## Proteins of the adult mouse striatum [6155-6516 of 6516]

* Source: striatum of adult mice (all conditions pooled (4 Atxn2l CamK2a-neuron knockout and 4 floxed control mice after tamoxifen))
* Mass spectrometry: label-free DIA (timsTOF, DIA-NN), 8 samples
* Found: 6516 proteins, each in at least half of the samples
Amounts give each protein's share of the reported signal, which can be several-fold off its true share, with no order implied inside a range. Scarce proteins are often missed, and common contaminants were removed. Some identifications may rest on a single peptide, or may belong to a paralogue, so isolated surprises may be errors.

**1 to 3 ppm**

| symbol | protein name | matched species |
| --- | --- | --- |
| AATK |  |  |
| ABCC5 |  |  |
| ABTB2 |  |  |
| ACTA1 |  |  |
| ADAM17 |  |  |
| AGPAT1 |  |  |
| ANAPC16 |  |  |
| ANKH |  |  |
| ANKRD13C |  |  |
| ANKRD45 |  |  |
| AOX1 |  |  |
| APPBP2 |  |  |
| ARHGAP42 |  |  |
| ARID4A |  |  |
| At5g03795 | Probable glycosyltransferase At5g03795 | Arabidopsis thaliana |
| ATE1 |  |  |
| ATXN7L3 |  |  |
| B4GALT4 |  |  |
| BANP |  |  |
| BCCIP |  |  |
| BICRA |  |  |
| BNIP3L |  |  |
| BRD9 |  |  |
| BRPF1 |  |  |
| BTRC |  |  |
| C1D |  |  |
| C2orf49 |  |  |
| C4A |  |  |
| CA5B |  |  |
| CABP1 |  |  |
| CASP2 |  |  |
| CASP7 |  |  |
| CCDC120 | Coiled-coil domain containing 120 | Equus caballus |
| CCN2 |  |  |
| CCNH |  |  |
| CCS |  |  |
| CDAN1 |  |  |
| CDC42EP2 |  |  |
| CDH9 |  |  |
| CDYL2 |  |  |
| CHCHD7 |  |  |
| CHD6 |  |  |
| CHML |  |  |
| CHRM4 |  |  |
| CLOCK |  |  |
| CNNM4 |  |  |
| CNOT8 |  |  |
| COL6A2 |  |  |
| COQ10A |  |  |
| CREG2 |  |  |
| CRIPT |  |  |
| CROT |  |  |
| CSMD1 |  |  |
| CTDSPL |  |  |
| CTSF |  |  |
| CYB5R2 |  |  |
| DAZAP2 |  |  |
| DCAF13 |  |  |
| DCUN1D2 |  |  |
| DDX18 |  |  |
| DDX52 |  |  |
| DDX54 |  |  |
| DDX59 |  |  |
| DHCR24 |  |  |
| DIABLO |  |  |
| DICER1 |  |  |
| DIPK1A |  |  |
| DNAH5 |  |  |
| DNAJB13 |  |  |
| DNAJB9 |  |  |
| DNAJC17 |  |  |
| DNTTIP2 |  |  |
| DOK4 |  |  |
| DPF3 |  |  |
| DR1 |  |  |
| DUT |  |  |
| DVL1 |  |  |
| DYDC2 |  |  |
| E2F4 |  |  |
| ECHDC3 |  |  |
| EFHC1 |  |  |
| EMG1 |  |  |
| EP400 |  |  |
| EPC2 |  |  |
| EPG5 |  |  |
| ETFRF1 |  |  |
| EXD2 |  |  |
| EZH1 |  |  |
| FAM118B | Protein FAM118B | Vicugna pacos |
| Fam131a | Family with sequence similarity 131, member A | Cricetulus griseus |
| FAM3A |  |  |
| FAT4 |  |  |
| FBXO45 |  |  |
| FGD5 |  |  |
| FHOD1 |  |  |
| FIZ1 |  |  |
| FKBP11 |  |  |
| FLRT1 |  |  |
| FMNL3 |  |  |
| FMO5 |  |  |
| FMOD |  |  |
| FOXO1 |  |  |
| FRMPD1 |  |  |
| FUCA1 |  |  |
| GABRA5 |  |  |
| GAL3ST3 |  |  |
| GALNT18 |  |  |
| GFPT2 |  |  |
| GLE1 |  |  |
| GNPTAB |  |  |
| GRB14 |  |  |
| GREM2 |  |  |
| GTPBP10 |  |  |
| HAT1 |  |  |
| HGH1 |  |  |
| HINT2 |  |  |
| HIRA |  |  |
| HLTF |  |  |
| IGHMBP2 |  |  |
| ING2 |  |  |
| INTS10 |  |  |
| INTS14 |  |  |
| INTS2 |  |  |
| IRS1 |  |  |
| JADE2 |  |  |
| JMJD1C |  |  |
| JUN |  |  |
| KANK1 |  |  |
| KANK2 |  |  |
| KANSL3 |  |  |
| KCNJ12 |  |  |
| KCTD17 |  |  |
| KCTD9 |  |  |
| KDM3A |  |  |
| KDM5A |  |  |
| KDM5B |  |  |
| KDM6A |  |  |
| KIF17 |  |  |
| KLC3 |  |  |
| KLHL5 |  |  |
| KMT2A |  |  |
| LDB3 |  |  |
| LPCAT1 |  |  |
| LRIG1 |  |  |
| LRP6 |  |  |
| LRRC4 |  |  |
| LRRK2 |  |  |
| LSM5 |  |  |
| LZTS2 |  |  |
| MANSC1 |  |  |
| MBOAT7 |  |  |
| MCRS1 |  |  |
| MDN1 |  |  |
| MED12 |  |  |
| MED14 |  |  |
| MED23 |  |  |
| MED31 |  |  |
| MGAT5 |  |  |
| MLIP |  |  |
| MSL3 |  |  |
| MTRF1L |  |  |
| MTUS1 |  |  |
| NAF1 |  |  |
| NDC1 |  |  |
| NDST1 |  |  |
| NEK6 |  |  |
| NELFA |  |  |
| NFRKB |  |  |
| NHLRC1 |  |  |
| NOL4 |  |  |
| NOTCH2 |  |  |
| NR2F2 |  |  |
| NSD2 |  |  |
| NSMAF |  |  |
| NUDT8 |  |  |
| NXT1 |  |  |
| OARD1 |  |  |
| P2RY1 |  |  |
| PAQR4 |  |  |
| PCDH8 |  |  |
| PCF11 |  |  |
| PCMTD2 |  |  |
| PCSK6 |  |  |
| PDE11A |  |  |
| PDGFRB |  |  |
| PDLIM2 |  |  |
| PDLIM3 |  |  |
| PEX13 |  |  |
| PEX6 |  |  |
| PFKFB4 |  |  |
| PGAM2 |  |  |
| PHF1 |  |  |
| PHF21A |  |  |
| PHLPP2 |  |  |
| PIAS4 |  |  |
| PIGN |  |  |
| PIPOX |  |  |
| PKD2 |  |  |
| PKNOX1 |  |  |
| PLA2G12A |  |  |
| PLAAT3 |  |  |
| PLCXD2 |  |  |
| PLEKHH3 |  |  |
| PNO1 |  |  |
| POC5 |  |  |
| POLD2 |  |  |
| POMP |  |  |
| PON3 |  |  |
| PPIL2 |  |  |
| PPP4R3A |  |  |
| PPP6R1 |  |  |
| PRDM10 |  |  |
| PRKDC |  |  |
| PRKN |  |  |
| PRMT9 |  |  |
| PTK7 |  |  |
| PTPN13 |  |  |
| PUM3 |  |  |
| PUS1 |  |  |
| RAB40C |  |  |
| RAB43 |  |  |
| RASSF8 |  |  |
| RBM11 |  |  |
| RBM19 |  |  |
| RBPMS |  |  |
| RC3H2 |  |  |
| RCAN3 |  |  |
| RCBTB2 |  |  |
| RCC1L |  |  |
| RERG |  |  |
| RETREG2 |  |  |
| RGS19 |  |  |
| RHOBTB3 |  |  |
| RIF1 |  |  |
| RIN2 |  |  |
| RIOX1 |  |  |
| RNGTT |  |  |
| RRP9 |  |  |
| RTL6 |  |  |
| SAMD8 |  |  |
| SAP30BP |  |  |
| SARS2 |  |  |
| SCN9A |  |  |
| SEMA3E |  |  |
| SEMA4G |  |  |
| SERPINF1 |  |  |
| SET |  |  |
| SETD1A |  |  |
| SETD1B |  |  |
| SF3B5 |  |  |
| SH3BP4 |  |  |
| SH3PXD2B |  |  |
| SH3RF3 |  |  |
| SHB |  |  |
| SIDT2 |  |  |
| SIL1 |  |  |
| SKI |  |  |
| SLC12A7 |  |  |
| SLC31A1 |  |  |
| SLC36A2 |  |  |
| SLC36A4 |  |  |
| SLC38A2 |  |  |
| SLC7A6OS |  |  |
| SMAD3 |  |  |
| SMC5 |  |  |
| SOGA1 |  |  |
| SOX9 |  |  |
| SSNA1 |  |  |
| STARD5 |  |  |
| STAT2 |  |  |
| SULF2 |  |  |
| SYDE1 |  |  |
| SYNE2 |  |  |
| TADA1 |  |  |
| TAF13 |  |  |
| TAF2 |  |  |
| TAF6L |  |  |
| TAF7 |  |  |
| TAMALIN |  |  |
| TARBP2 |  |  |
| TDP1 |  |  |
| TEAD1 |  |  |
| TFDP1 |  |  |
| THBS1 |  |  |
| THEM6 |  |  |
| THOC6 |  |  |
| TLK1 |  |  |
| TMCO3 |  |  |
| TMEM106B | Transmembrane protein 106B | Sarcophilus harrisii |
| TMEM67 |  |  |
| TNFAIP3 |  |  |
| TOR1AIP2 |  |  |
| TRAF6 |  |  |
| TRPC4AP |  |  |
| TYW5 |  |  |
| UBE2A |  |  |
| UBE2D1 |  |  |
| UBR5 |  |  |
| UCK2 |  |  |
| UXT |  |  |
| VILL |  |  |
| VIRMA |  |  |
| WDR18 |  |  |
| WDR54 |  |  |
| WIZ |  |  |
| WNT5A |  |  |
| WWC2 |  |  |
| XYLB |  |  |
| YEATS2 |  |  |
| ZC3H11A |  |  |
| ZC3H12C |  |  |
| ZDHHC13 |  |  |
| ZDHHC21 |  |  |
| ZDHHC3 |  |  |
| ZFHX3 |  |  |
| ZFR2 |  |  |
| ZHX2 |  |  |
| ZNF260 |  |  |
| ZNF346 |  |  |
| ZNF536 |  |  |
| ZNF579 |  |  |
| ZNF622 |  |  |
| ZNF687 |  |  |
| ZNF768 |  |  |
| ZYX |  |  |

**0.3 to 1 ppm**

| gene name | protein |
| --- | --- |
| ACVR2A |  |
| ANO2 |  |
| ARHGEF25 |  |
| ATAD2B |  |
| BRD7 |  |
| CCN3 |  |
| CEP120 |  |
| CUEDC1 |  |
| DHRS3 |  |
| EDRF1 |  |
| EPM2A |  |
| FAM193A | Protein FAM193A isoform X8 |
| FMO2 |  |
| GXYLT1 |  |
| IGDCC4 |  |
| ITGB4 |  |
| KLHL2 |  |
| KLHL20 |  |
| LIMK2 |  |
| NCAPD3 |  |
| NHLRC3 |  |
| NME5 |  |
| PDCD11 |  |
| PHLDB2 |  |
| PIAS2 |  |
| PTPRC |  |
| RBMX2 |  |
| RFX1 |  |
| RUBCN |  |
| SCO2 |  |
| SLC35E1 |  |
| SMUG1 |  |
| SRCAP |  |
| SYT10 |  |
| UFSP1 |  |
| UNC79 |  |
| WDR74 |  |